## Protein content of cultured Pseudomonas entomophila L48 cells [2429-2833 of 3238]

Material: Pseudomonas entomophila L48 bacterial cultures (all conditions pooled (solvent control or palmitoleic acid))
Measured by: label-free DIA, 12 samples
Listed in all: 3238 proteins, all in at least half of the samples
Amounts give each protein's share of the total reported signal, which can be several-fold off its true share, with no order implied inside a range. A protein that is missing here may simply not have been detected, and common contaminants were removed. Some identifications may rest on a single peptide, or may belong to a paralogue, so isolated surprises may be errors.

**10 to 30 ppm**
aat (Leucyl/phenylalanyl-tRNA--protein transferase) [Q1IBD5]; algJ (Probable alginate O-acetylase AlgJ) [Q1I561]; algL (Alginate lyase) [Q1I563]; ampC (Beta-lactamase) [Q1I990]; bkdR (Transcriptional regulator BkdR) [Q1I715]; clsA (Cardiolipin synthase A) [Q1I2L0]; coaE (Dephospho-CoA kinase) [Q1I4U7]; cobD (Cobalamin biosynthesis protein CobD) [Q1IDK1]; cobM (Precorrin-4 C11-methyltransferase) [Q1IAT2]; coxB (Cytochrome c oxidase subunit 2) [Q1IH02]; creB (Two-component response regulator CreB) [Q1I3K6]; csdA (cysteine desulfurase) [Q1I618]; cynS (Cyanate hydratase) [Q1I7P9].
cysP (Sulfate/thiosulfate import ABC transporter, periplasmic sulfate-binding protein) [Q1I380]; dsbG (Thiol:disulfide interchange protein) [Q1ICF6]; fsr (Fosmidomycin/multidrug transport protein (MFS superfamily)) [Q1IF01]; ftsL (Cell division protein FtsL) [Q1I5B1]; hdc (Histidine decarboxylase) [Q1IAK7]; holC (DNA polymerase III, chi subunit) [Q1I5F8]; hscB (Co-chaperone protein HscB homolog) [Q1IEI9]; kdpB (Potassium-transporting ATPase ATP-binding subunit) [Q1I7P0]; kdpE (Transcriptional regulator of kdp operon) [Q1I7P3]; mdtB (Multidrug resistance efflux transporter) [Q1IA59]; metE (5-methyltetrahydropteroyltriglutamate--homocysteine methyltransferase) [Q1I4X3]; mmsA-2 (methylmalonate-semialdehyde dehydrogenase (CoA acylating)) [Q1IFC9]; modC (Molybdate ABC transporter, ATP-binding protein) [Q1IB68].
mtgA (Biosynthetic peptidoglycan transglycosylase) [Q1IGD6]; murJ (Probable lipid II flippase MurJ) [Q1I4S3]; nhaB (Na(+)/H(+) antiporter NhaB) [Q1IBG0]; paaN (Ring-opening enzyme) [Q1I9U0]; paaX (Transcriptional repressor for phenylacetic acid degradation) [Q1I9V6]; panE (2-dehydropantoate 2-reductase) [Q1I5D2]; pcaQ (Pca operon transcriptional activator PcaQ) [Q1IDG3]; pntB (NAD(P) transhydrogenase subunit beta) [Q1IGV0]; potF-1 (Putrescine ABC transporter, periplasmic putrescine-binding protein) [Q1I371]; prtR (Transmembrane regulator PrtR) [Q1IBR3]; PSEEN0015 (D,D-heptose 1,7-bisphosphate phosphatase) [Q1IH29]; PSEEN0062 (Transmembrane protein) [Q1IGZ6]; PSEEN0099 (DUF2914 domain-containing protein) [Q1IGW2].
PSEEN0132 (Putative non ribosomal peptide synthethase, loading module) [Q1IGU3]; PSEEN0166 (Band 7 domain-containing protein) [Q1IGR2]; PSEEN0195 (diguanylate cyclase) [Q1IGN8]; PSEEN0225 (Putative thioesterase) [Q1IGL0]; PSEEN0247 (Thioesterase putative domain-containing protein) [Q1IGJ0]; PSEEN0272 (DUF2868 domain-containing protein) [Q1IGG7]; PSEEN0280 (DarT domain-containing protein) [Q1IGF9]; PSEEN0359 (Putative AMP-binding enzyme) [Q1IG83]; PSEEN0410 (3'-phosphate/5'-hydroxy nucleic acid ligase) [Q1IG37]; PSEEN0440 (Putative polyamine ABC transporter, permease protein) [Q1IG08]; PSEEN0450 (BPL/LPL catalytic domain-containing protein) [Q1IFZ8]; PSEEN0473 (Sporulation domain-containing protein) [Q1IFY1]; PSEEN0525 (IraD/Gp25-like domain-containing protein) [Q1IFT1].
PSEEN0552 (AbiV family abortive infection protein) [Q1IFQ7]; PSEEN0585 (Methyltransferase) [Q1IFM6]; PSEEN0597 (MFS transporter) [Q1IFL4]; PSEEN0704 ((S)-ureidoglycine aminohydrolase cupin domain-containing protein) [Q1IFC4]; PSEEN0706 (Putative acyltransferase) [Q1IFC2]; PSEEN0720 (Putative hydrolase histone deacetylase family protein) [Q1IFA8]; PSEEN0745 (Putative phage Tail Collar) [Q1IF86]; PSEEN0834 (Energy transducer TonB) [Q1IF07]; PSEEN0891 (Uncharacterized protein) [Q1IEV6]; PSEEN0930 (Putative deoxyribonuclease, TatD family (Metal-dependent)) [Q1IER9]; PSEEN1051 (Putative transcriptional regulator, AraC family) [Q1IEF3]; PSEEN1058 (Putative porin, OprD family) [Q1IEE7]; PSEEN1110 (Putative multidrug RND transporter, membrane fusion protein (HylD family)) [Q1IE95].
PSEEN1134 (DUF2303 family protein) [Q1IE76]; PSEEN1142 (Putative phospholipase) [Q1IE68]; PSEEN1182 (Putative ATP-dependent DNA helicase Lhr) [Q1IE30]; PSEEN1183 (Putative hydrolase, MutT/nudix family protein) [Q1IE29]; PSEEN1229 (UPF0225 protein PSEEN1229) [Q1IDY5]; PSEEN1230 (DNA-binding response regulator) [Q1IDY4]; PSEEN1247 (Putative methyltransferase, CheR-like) [Q1IDW8]; PSEEN1309 (Putative Zinc-dependent hydrolase) [Q1IDQ9]; PSEEN1310 (Putative transporter, formate/nitrite family) [Q1IDQ8]; PSEEN1321 (Putative glutathione S-transferase) [Q1IDQ5]; PSEEN1404 (DNA recombination protein RmuC) [Q1IDI3]; PSEEN1440 (Putative transporter, mechanosensitive ion channel family protein) [Q1IDE8]; PSEEN1452 (Endo-1,3-beta-glucanase btgC) [Q1IDD6].
PSEEN1453 (Putative glycine betaine-binding protein, ABC type) [Q1IDD5]; PSEEN1480 (Putative sensory box protein/GGDEF family protein) [Q1IDB0]; PSEEN1526 (N-acetyltransferase) [Q1ID67]; PSEEN1548 (Putative TonB-dependent ferric siderophore receptor) [Q1ID49]; PSEEN1565 (Putative transcriptional regulator, LysR family) [Q1ID32]; PSEEN1567 (Putative transcriptional regulator, LysR family) [Q1ID30]; PSEEN1569 (Winged helix-turn-helix domain-containing protein) [Q1ID28]; PSEEN1571 (Spermidine synthase) [Q1ID26]; PSEEN1586 (histidine kinase) [Q1ID14]; PSEEN1628 (Aminotransferase class V domain-containing protein) [Q1ICX9]; PSEEN1631 (Putative lipoprotein) [Q1ICX6]; PSEEN1685 (Putative polysaccharide deacetylase) [Q1ICS8]; PSEEN1716 (DUF5629 domain-containing protein) [Q1ICP8].
PSEEN1717 (Lactonase family protein) [Q1ICP7]; PSEEN1725 (Protein BatD) [Q1ICP1]; PSEEN1736 (FAD dependent oxidoreductase domain-containing protein) [Q1ICN1]; PSEEN1737 (Putative transcriptional regulator, GntR family) [Q1ICN0]; PSEEN1764 (Putative xanthine dehydrogenase, large subunit XhdB) [Q1ICK5]; PSEEN1811 (Putative exonuclease) [Q1ICG1]; PSEEN1825 (Uncharacterized protein) [Q1ICE7]; PSEEN1831 (Putative ABC efflux transporter, permease/ATP-binding protein) [Q1ICE1]; PSEEN1854 (Leucine-responsive regulatory protein) [Q1ICC0]; PSEEN1876 (Putative acyl-CoA thioesterase II) [Q1ICA0]; PSEEN1911 (PNPLA domain-containing protein) [Q1IC66]; PSEEN1914 (Putative DNA-binding response regulator) [Q1IC63]; PSEEN1926 (Putative ABC transporter, permease protein) [Q1IC51].
PSEEN1930 (Putative transcriptional regulator, LysR family) [Q1IC48]; PSEEN1946 (Putative proteic killer active protein) [Q1IC32]; PSEEN1953 (Putative ribose ABC transporter, ATP-binding protein RbsA) [Q1IC25]; PSEEN2001 (Putative acetyltransferase, GNAT family) [Q1IBY1]; PSEEN2027 (histidine kinase) [Q1IBV5]; PSEEN2128 (Uncharacterized protein) [Q1IBL0]; PSEEN2146 (Uncharacterized protein) [Q1IBJ3]; PSEEN2167 (NIPSNAP domain-containing protein) [Q1IBH3]; PSEEN2237 (Uncharacterized protein) [Q1IBB0]; PSEEN2280 (non-specific serine/threonine protein kinase) [Q1IB72]; PSEEN2306 (Putative transcriptional regulator, LysR family) [Q1IB47]; PSEEN2343 (DUF2493 domain-containing protein) [Q1IB13]; PSEEN2352 (Putative transcriptional regulator, AraC family) [Q1IB05].
PSEEN2399 (Putative transcriptional regulator, LysR family) [Q1IAV9]; PSEEN2438 (Putative sigma-54 dependent transcriptional regulator) [Q1IAS3]; PSEEN2453 (Putative transcriptional regulator, LysR family) [Q1IAQ8]; PSEEN2470 (Putative glycosyltransferase) [Q1IAP1]; PSEEN2474 (Putative 3-dehydroquinate synthase) [Q1IAN7]; PSEEN2490 (PNPLA domain-containing protein) [Q1IAM2]; PSEEN2513 (DUF6896 domain-containing protein) [Q1IAK2]; PSEEN2573 (Putative transcriptional regulator, LysR family) [Q1IAE5]; PSEEN2582 (Putative Zinc-dependent hydroxylase) [Q1IAD9]; PSEEN2583 (Putative Choline dehydrogenase) [Q1IAD8]; PSEEN2586 (Putative aldehyde dehydrogenase) [Q1IAD5]; PSEEN2592 (Putative transcriptional regulator, LysR family) [Q1IAC9]; PSEEN2599 (Putative transcriptional regulator, LysR family) [Q1IAC2].
PSEEN2664 (Putative D-amino acid dehydrogenase, small subunit family protein) [Q1IA69]; PSEEN2695 (Putative response regulator) [Q1IA38]; PSEEN2734 (DSBA-like thioredoxin domain-containing protein) [Q1IA02]; PSEEN2777 (YobI-like P-loop NTPase domain-containing protein) [Q1I9W3]; PSEEN2808 (Putative Tn4652 cointegrate resolution protein T) [Q1I9T8]; PSEEN2813 (Putative transcriptional regulator, MerR family) [Q1I9T3]; PSEEN2849 (Putative response regulator) [Q1I9P7]; PSEEN2874 (Putative oxidase, small subunit) [Q1I9M5]; PSEEN2902 (Putative transcriptional regulator) [Q1I9J8]; PSEEN2966 (DUF4434 domain-containing protein) [Q1I9D8]; PSEEN3024 (UPF0145 protein PSEEN3024) [Q1I984]; PSEEN3026 (Putative purine-cytosine related permease) [Q1I982]; PSEEN3031 (histidine kinase) [Q1I977].
PSEEN3050 (Uncharacterized protein) [Q1I958]; PSEEN3069 (histidine kinase) [Q1I940]; PSEEN3084 (Putative glutamate--cysteine ligase 2) [Q1I926]; PSEEN3085 (Putative DNA methylase) [Q1I925]; PSEEN3196 (Putative transcriptional regulator, AraC family) [Q1I8S0]; PSEEN3203 (protein-glutamate methylesterase) [Q1I8R4]; PSEEN3260 (Isochorismatase-like domain-containing protein) [Q1I8L1]; PSEEN3271 (DUF1109 domain-containing protein) [Q1I8K1]; PSEEN3344 (Putative transcriptional regulator, LysR family) [Q1I8D2]; PSEEN3346 (Saccharopine dehydrogenase NADP binding domain-containing protein) [Q1I8D0]; PSEEN3371 (SGNH/GDSL hydrolase family protein) [Q1I8A6]; PSEEN3377 (Copper chaperone PCu(A)C) [Q1I8A0]; PSEEN3468 (Putative acetyltransferase, GNAT family) [Q1I815].
PSEEN3474 (HTH-type transcriptional regulator TrpI) [Q1I809]; PSEEN3480 (Putative type II secretion system protein D putative signal peptide) [Q1I803]; PSEEN3536 (Putative multicomponent potassium-proton antiporter, subunit E (PhaE)) [Q1I7V7]; PSEEN3543 (Putative RNA polymerase-binding protein DksA) [Q1I7V0]; PSEEN3582 (Putative carbon-nitrogen hydrolase) [Q1I7R5]; PSEEN3583 (Gp5/Type VI secretion system Vgr protein OB-fold domain-containing protein) [Q1I7R4]; PSEEN3584 (Putative ABC transporter, periplasmic polyamine-binding protein) [Q1I7R3]; PSEEN3585 (Putative transcriptional regulator, LuxR family) [Q1I7R2]; PSEEN3612 (DUF4892 domain-containing protein) [Q1I7N6]; PSEEN3614 (Putative hydrolase, alpha/beta fold family) [Q1I7N4]; PSEEN3647 (START domain-containing protein) [Q1I7K4]; PSEEN3668 (Putative siderophore interacting protein) [Q1I7I6]; PSEEN3694 (Alkaline phosphatase family protein) [Q1I7G6].
PSEEN3717 (Helicase, SNF2/RAD54 family) [Q1I7E5]; PSEEN3858 (Putative transcriptional regulator, GntR family) [Q1I709]; PSEEN3897 (D-2-hydroxyglutarate dehydrogenase) [Q1I6X8]; PSEEN3983 (Putative transcriptional regulator) [Q1I6P7]; PSEEN4026 (Cyclic nucleotide-binding domain-containing protein) [Q1I6L1]; PSEEN4051 (Putative dihydrodipicolinate synthase) [Q1I6I8]; PSEEN4074 (Putative amino acid transport protein (APC family)) [Q1I6G7]; PSEEN4116 (Dual-specificity RNA pseudouridine synthase RluF) [Q1I6C9]; PSEEN4154 (Putative pyocin R2_PP, tail tube protein GpFII) [Q1I692]; PSEEN4269 (Putative hydrolase, MutT/nudix family protein) [Q1I5X9]; PSEEN4270 (Putative hydrolase, MutT/nudix family protein) [Q1I5X8]; PSEEN4301 (HDOD domain-containing protein) [Q1I5U7]; PSEEN4311 (Uncharacterized protein) [Q1I5T7].
PSEEN4354 (Putative transcriptional regulator, LysR family) [Q1I5P5]; PSEEN4365 (Putative transcriptional regulator with cyclic nucleotide-binding domain) [Q1I5N5]; PSEEN4379 (Putative transcriptional regulator, GntR family) [Q1I5M1]; PSEEN4400 (Uncharacterized protein) [Q1I5K1]; PSEEN4409 (Glucose ABC transporter, ATP-binding subunit) [Q1I5J2]; PSEEN4467 (Putative multidrug efflux MFS transporter) [Q1I5D5]; PSEEN4478 (DUF721 domain-containing protein) [Q1I5C5]; PSEEN4512 (Thioesterase domain-containing protein) [Q1I591]; PSEEN4595 (Uncharacterized protein) [Q1I513]; PSEEN4606 (Putative leucine dehydrogenase) [Q1I505]; PSEEN4624 (SMc04008-like domain-containing protein) [Q1I4Y8]; PSEEN4673 (DUF1780 domain-containing protein) [Q1I4U3]; PSEEN4690 (Peptidyl-prolyl cis-trans isomerase) [Q1I4S7].
PSEEN4790 (DUF2076 domain-containing protein) [Q1I4I9]; PSEEN4840 (Caspase family p20 domain-containing protein) [Q1I4E3]; PSEEN4850 (Putative IPP isomerase type 1) [Q1I4D3]; PSEEN4913 (High-affinity branched-chain amino acid transport ATP-binding protein) [Q1I475]; PSEEN4935 (Putative iron ABC transporter, periplasmic iron-binding protein) [Q1I457]; PSEEN4970 (Esterase) [Q1I425]; PSEEN5004 (3-methylmercaptopropionyl-CoA dehydrogenase) [Q1I3Z7]; PSEEN5025 (Putative transcriptional regulator, ArsR family) [Q1I3X7]; PSEEN5029 (Putative cytochrome c) [Q1I3X3]; PSEEN5033 (Putative Na+/H+ antiporter) [Q1I3W9]; PSEEN5147 (cyclic-guanylate-specific phosphodiesterase) [Q1I3L1]; PSEEN5153 (Putative ATP-dependent zinc protease domain-containing protein) [Q1I3K5]; PSEEN5154 (Putative acyltransferase) [Q1I3K4].
PSEEN5165 (Uncharacterized protein) [Q1I3J3]; PSEEN5245 (SdiA-regulated domain-containing protein) [Q1I3B6]; PSEEN5253 (Uncharacterized protein) [Q1I3A8]; PSEEN5257 (Putative penicillin amidase) [Q1I3A4]; PSEEN5263 (Putative sigma-54 dependent transcriptional regulator) [Q1I398]; PSEEN5311 (Putative iron ABC transporter, periplasmic iron-binding protein) [Q1I355]; PSEEN5321 (EVE domain-containing protein) [Q1I345]; PSEEN5372 (Putative SAM-dependent methyltransferase) [Q1I2Z7]; PSEEN5383 (DUF4034 domain-containing protein) [Q1I2Y7]; PSEEN5491 (Putative transcriptional regulator, GntR family) [Q1I2N5]; PSEEN5503 (cyclic-guanylate-specific phosphodiesterase) [Q1I2M4]; PSEEN5536 (Putative polyketide synthase) [Q1I2J2]; PSEEN5538 (Putative transcriptional repressor, DeoR family) [Q1I2J0].
pstA (Phosphate transport system permease protein PstA) [Q1I2Q4]; pstS (Phosphate-binding protein) [Q1I2Q2]; queG (Epoxyqueuosine reductase) [Q1I443]; recJ (Single-stranded-DNA-specific exonuclease RecJ) [Q1I603]; rodA (Peptidoglycan glycosyltransferase MrdB) [Q1I4F5]; sbcC (Nuclease SbcCD subunit C) [Q1ICP4]; scpA (Segregation and condensation protein A) [Q1I6X3]; sdaA-2 (L-serine dehydratase) [Q1I5G5]; sfsA (Sugar fermentation stimulation protein homolog) [Q1I4Q1]; sigX (RNA polymerase sigma factor) [Q1ICM0]; sotB (Probable sugar efflux transporter) [Q1IB51]; soxA (Sarcosine oxidase (Alpha subunit) oxidoreductase protein) [Q1I3J9]; soxB (Sarcosine oxidase subunit beta) [Q1I3J7].
stp1 (Serine/threonine phosphoprotein phosphatase Stp1) [Q1IFS0]; tag (DNA-3-methyladenine glycosylase I) [Q1IH40]; tauA (Taurine ABC transporter, periplasmic taurine-binding protein) [Q1IGM1]; tauD (Taurine dioxygenase, 2-oxoglutarate-dependent) [Q1IGM4]; thiL (Thiamine-monophosphate kinase) [Q1IFL8]; trpI (HTH-type transcriptional regulator TrpI) [Q1IH19]; ubiC2 (Probable chorismate pyruvate-lyase 2) [Q1I2R4]; ubiK (Ubiquinone biosynthesis accessory factor UbiK) [Q1I2Z2]; ung (Uracil-DNA glycosylase) [Q1I5T6].

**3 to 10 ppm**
aapJ (General amino acid ABC transporter, periplasmic binding protein) [Q1I579]; aapP (General amino acid ABC transporter, ATP-binding protein) [Q1I582]; ada (methylated-DNA--[protein]-cysteine S-methyltransferase) [Q1IEZ8]; allA (Ureidoglycolate lyase) [Q1ICT0]; argP (HTH-type transcriptional regulator ArgP) [Q1IE85]; bauE (Ferric siderophore ABC transporter, ATP-binding protein BauE) [Q1IAL8]; ccmA (Heme ABC export system, ATP-binding protein CcmA) [Q1I784]; clsB (Cardiolipin synthase B) [Q1I929]; cobJ (Precorrin-3B C17-methyltransferase) [Q1I4B6]; colS (histidine kinase) [Q1I5E5]; csuC (Type 1 pili usher pathway chaperone CsuC) [Q1I882]; CzrR- (Heavy-metal DNA-binding response regulator CzrR) [Q1I5W3]; dusB (tRNA-dihydrouridine synthase B) [Q1I4C3]; fdhD (Sulfur carrier protein FdhD) [Q1IGJ5]; flgH (Flagellar L-ring protein) [Q1I732]; flgK (Flagellar hook-associated protein 1) [Q1I735]; galE (UDP-glucose 4-epimerase) [Q1IAS2]; glpF (Glycerol uptake facilitator protein) [Q1IE15]; gltR (Two-component response regulator GltR) [Q1I5I6]; hpaR (Homoprotocatechuate degradative operon repressor) [Q1I920]; lolA (Outer-membrane lipoprotein carrier protein) [Q1IBD3]; mtlY (Xylulose kinase) [Q1IBZ4]; murI (Glutamate racemase) [Q1IEW8]; oprB-1 (Glucose-selective porin OprB) [Q1I5J3]; pcaC (4-carboxymuconolactone decarboxylase) [Q1IE43]; phnN (Ribose 1,5-bisphosphate phosphokinase PhnN) [Q1I703]; phoR (Phosphate regulon sensor protein PhoR) [Q1I2R0]; phrB (Deoxyribodipyrimidine photo-lyase) [Q1IEW6].
pilI (Type IV pili signal transduction protein PilI) [Q1I3V0]; plsY (Glycerol-3-phosphate acyltransferase) [Q1IG30]; polB (DNA polymerase) [Q1I8B2]; potA (Spermidine/putrescine import ATP-binding protein PotA) [Q1IG10]; ppiA (Peptidyl-prolyl cis-trans isomerase) [Q1I6R5]; ppiC-1 (Peptidyl-prolyl cis-trans isomerase C) [Q1I8V4]; PSEEN0005 (Putative sigma-54 dependent transcriptional regulator) [Q1IH44]; PSEEN0098 (Putative ABC transporter, permease protein) [Q1IGW3]; PSEEN0133 (Aminobenzoate oxygenase) [Q1IGU2]; PSEEN0174 (Putative transcriptional regulator, GntR family) [Q1IGQ4]; PSEEN0187 (Putative arylsulfotransferase) [Q1IGP2]; PSEEN0223 (Putative transcriptional regulator, TetR family) [Q1IGL2]; PSEEN0230 (Putative ATP-dependent zinc protease domain-containing protein) [Q1IGK5]; PSEEN0291 (Putative oxidoreductase, GMC family) [Q1IGE9]; PSEEN0357 (Glycosyl transferase) [Q1IG85]; PSEEN0457 (Putative oxidoreductase, short chain dehydrogenase/reductase family) [Q1IFZ1]; PSEEN0599 (Putative cobalamine TonB-dependent receptor) [Q1IFL2]; PSEEN0648 (Putative Type II/IV secretion system protein E) [Q1IFG9]; PSEEN0715 (Putative transcriptional regulator, LysR family) [Q1IFB3]; PSEEN0739 (Uncharacterized protein) [Q1IF92]; PSEEN0950 (Putative chemotaxis signal transduction protein CheW-like) [Q1IEP9]; PSEEN0962 (Putative siderophore biosynthesis protein PvcA-like) [Q1IEN8]; PSEEN0998 (Putative acetyltransferase, GNAT family) [Q1IEK3]; PSEEN1046 (Putative transcriptional regulator) [Q1IEF8]; PSEEN1111 (Uncharacterized protein) [Q1IE94]; PSEEN1126 (ATPase) [Q1IE83]; PSEEN1174 (DUF2132 domain-containing protein) [Q1IE38]; PSEEN1300 (Putative efflux transporter, membrane fusion protein) [Q1IDR8].
PSEEN1305 (histidine kinase) [Q1IDR3]; PSEEN1342 (Putative hydrolase probable dienelactone hydrolase) [Q1IDN9]; PSEEN1421 (Uncharacterized protein) [Q1IDG6]; PSEEN1434 (Putative ABC transporter, ATP-binding protein) [Q1IDF4]; PSEEN1437 (Alkaline phosphatase family protein) [Q1IDF1]; PSEEN1448 (PNPLA domain-containing protein) [Q1IDE0]; PSEEN1558 (Putative transcriptional regulator, LysR family) [Q1ID39]; PSEEN1561 (Protein-arginine rhamnosyltransferase) [Q1ID36]; PSEEN1649 (Putative transcriptional regulator, LysR family) [Q1ICW1]; PSEEN1655 (CENP-V/GFA domain-containing protein) [Q1ICV6]; PSEEN1684 (2-oxo-4-hydroxy-4-carboxy-5-ureidoimidazoline decarboxylase) [Q1ICS9]; PSEEN1701 (Putative transcriptional regulator, AraC family) [Q1ICR3]; PSEEN1711 (DUF1315 family protein) [Q1ICQ3]; PSEEN1728 (DUF4381 domain-containing protein) [Q1ICN8]; PSEEN1729 (DUF58 domain-containing protein) [Q1ICN7]; PSEEN1858 (Putative amino acid ABC transporter, periplasmic amino acid-binding protein) [Q1ICB6]; PSEEN1884 (ABC3 transporter permease C-terminal domain-containing protein) [Q1IC92]; PSEEN1894 (UspA domain-containing protein) [Q1IC82]; PSEEN1915 (histidine kinase) [Q1IC62]; PSEEN1917 (Putative transcriptional regulator, LysR family) [Q1IC60]; PSEEN1941 (Putative glycosyl hydrolase, family 15) [Q1IC37]; PSEEN2057 (RES domain-containing protein) [Q1IBS7]; PSEEN2088 (histidine kinase) [Q1IBP8]; PSEEN2382 (Putative transcriptional regulator, Cro/CI family) [Q1IAX6]; PSEEN2402 (histidine kinase) [Q1IAV6]; PSEEN2424 (histidine kinase) [Q1IAT5]; PSEEN2440 (Glycosyl hydrolase family 5) [Q1IAS1]; PSEEN2445 (Putative glycosyl transferase) [Q1IAR6].
PSEEN2446 (Serine acetyltransferase) [Q1IAR5]; PSEEN2447 (Putative glycosyl transferase, group 2 family) [Q1IAR4]; PSEEN2451 (Putative glycosyl transferase, WecB/TagA/CpsF family) [Q1IAR0]; PSEEN2536 (Uncharacterized protein) [Q1IAI1]; PSEEN2614 (VOC domain-containing protein) [Q1IAA8]; PSEEN2616 (S-formylglutathione hydrolase) [Q1IAA7]; PSEEN2632 (Uncharacterized protein) [Q1IA97]; PSEEN2634 (Uncharacterized protein) [Q1IA95]; PSEEN2669 (Delta(1)-pyrroline-2-carboxylate/Delta(1)-piperideine-2-carboxylate reductase) [Q1IA64]; PSEEN2709 (HTH hxlR-type domain-containing protein) [Q1IA25]; PSEEN2710 (Putative transcriptional regulator) [Q1IA24]; PSEEN2742 (DUF1905 domain-containing protein) [Q1I9Z4]; PSEEN2758 (histidine kinase) [Q1I9Y1]; PSEEN2767 (DNA ligase (ATP)) [Q1I9X2]; PSEEN2771 (Stress-induced protein) [Q1I9W9]; PSEEN2782 (Uncharacterized protein) [Q1I9W1]; PSEEN2890 (Putative universal stress protein) [Q1I9L0]; PSEEN2897 (Putative bifunctional: transcriptional regulator (MocR family) (N-terminal) amino transferase (C-terminal)) [Q1I9K3]; PSEEN2900 (Putative putrescine ABC transporter, periplasmic putrescine-binding protein) [Q1I9K0]; PSEEN2989 (histidine kinase) [Q1I9B7]; PSEEN2995 (Putative transmembrane sensor, FecR family) [Q1I9B2]; PSEEN3005 (VOC domain-containing protein) [Q1I9A3]; PSEEN3015 (Putative hydrolase, haloacid dehalogenase-like family) [Q1I993]; PSEEN3036 (DUF1330 domain-containing protein) [Q1I972]; PSEEN3059 (CBS domain-containing protein) [Q1I950]; PSEEN3122 (diguanylate cyclase) [Q1I8Y9]; PSEEN3126 (Putative ferredoxin reductase component) [Q1I8Y5]; PSEEN3132 (Putative transcriptional regulator, LysR family) [Q1I8X9].
PSEEN3228 (Putative lipase) [Q1I8P2]; PSEEN3247 (Putative transcriptional regulator, LysR family) [Q1I8M3]; PSEEN3278 (Type II toxin-antitoxin system RelE/ParE family toxin) [Q1I8J5]; PSEEN3287 (Putative transcriptional regulator, LysR family) [Q1I8I6]; PSEEN3291 (Putative acetyltransferase, GNAT family) [Q1I8I2]; PSEEN3352 (Putative transcriptional regulator, LysR family) [Q1I8C5]; PSEEN3370 (Putative transporter, LysE family) [Q1I8A7]; PSEEN3399 (Putative type 1 pili subunit CsuA/B protein) [Q1I879]; PSEEN3410 (Putative transcriptional regulator, AraC family) [Q1I869]; PSEEN3416 (KAP NTPase domain-containing protein) [Q1I863]; PSEEN3464 (Putative acetyltransferase, GNAT family) [Q1I819]; PSEEN3499 (Putative protease, U32 family) [Q1I7Y5]; PSEEN3507 (Putative Glucose/sorbosone dehydrogenase) [Q1I7X7]; PSEEN3516 (tRNA-(Ms[2]io[6]A)-hydroxylase) [Q1I7W8]; PSEEN3531 (Putative transcriptional regulator, Cro/CI family) [Q1I7W2]; PSEEN3552 (Putative transcriptional regulator, LysR family) [Q1I7U1]; PSEEN3740 (Putative DNA-binding response regulator, LuxR family) [Q1I7C4]; PSEEN3743 (Putative glycosyl transferase) [Q1I7C1]; PSEEN3751 (Putative ABC efflux transporter, permease/ATP-binding protein) [Q1I7B5]; PSEEN3809 (HPt domain-containing protein) [Q1I757]; PSEEN3843 (Putative exoprotein with autotransporter) [Q1I724]; PSEEN3898 (Putative transcriptional regulator, LysR family) [Q1I6X7]; PSEEN3928 (Putative multidrug/toxin efflux protein, ATP binding and membrane protein) [Q1I6U8]; PSEEN3953 (Putative transporter, MFS family) [Q1I6S5]; PSEEN3971 (Putative glutamine synthetase) [Q1I6Q8]; PSEEN4146 (Putative phage sheath protein) [Q1I6A0]; PSEEN4284 (PhoX family phosphatase) [Q1I5W4]; PSEEN4346 (Flavin reductase like domain-containing protein) [Q1I5Q3].
PSEEN4349 (Putative transcriptional regulator, AraC family) [Q1I5Q0]; PSEEN4548 (Uncharacterized protein) [Q1I557]; PSEEN4578 (Knr4/Smi1-like domain-containing protein) [Q1I527]; PSEEN4647 (Putative carbon-nitrogen hydrolase) [Q1I4W6]; PSEEN4739 (ER-bound oxygenase mpaB/mpaB'/Rubber oxygenase catalytic domain-containing protein) [Q1I4N8]; PSEEN4750 (Putative transcriptional regulator, TetR family) [Q1I4M7]; PSEEN4788 (Putative transcriptional regulator, AsnC family) [Q1I4J1]; PSEEN4812 (Uncharacterized protein) [Q1I4G8]; PSEEN4867 (Uncharacterized protein) [Q1I4B7]; PSEEN4981 (Putative transcriptional regulator, LysR family) [Q1I416]; PSEEN5065 (Gamma-butyrobetaine hydroxylase-like N-terminal domain-containing protein) [Q1I3T8]; PSEEN5210 (Arginine ABC transporter permease protein ArtM) [Q1I3F0]; PSEEN5231 (Putative transcriptional regulator, LysR family) [Q1I3D0]; PSEEN5289 (Putative multidrug RND transporter, membrane fusion protein) [Q1I376]; PSEEN5405 (2-oxoadipate dioxygenase/decarboxylase) [Q1I2W7]; PSEEN5421 (Putative transcriptional regulator, GntR family) [Q1I2V1]; PSEEN5516 (DUF3617 domain-containing protein) [Q1I2L1]; pstC (Phosphate ABC transporter, permease protein) [Q1I2Q3]; pykF (Pyruvate kinase) [Q1ICU4]; recC (RecBCD enzyme subunit RecC) [Q1IFD6]; recF (DNA replication and repair protein RecF) [Q1IH46]; srkA (Stress response kinase A) [Q1I3N3].